## Leishmania donovani LDBPK_332070 (Ribosomal protein L37) [E9BQD7]

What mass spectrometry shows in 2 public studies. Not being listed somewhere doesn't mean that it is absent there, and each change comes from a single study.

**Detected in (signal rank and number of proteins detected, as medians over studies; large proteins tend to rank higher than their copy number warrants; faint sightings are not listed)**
- cultured cells; no. 970 of 5800 (2 studies, 230 to 1700)
- axenic amastigotes; no. 1200 of 2500 (1 study)

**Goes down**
- Leishmania donovani ornithine decarboxylase deletion (del-odc) promastigotes; 24 h putrescine starvation vs putrescine-supplemented 0 h: 1.4-fold (n=3)
- Leishmania donovani ornithine decarboxylase deletion (del-odc) promastigotes; 48 h putrescine starvation vs putrescine-supplemented 0 h: 2.1-fold (n=3)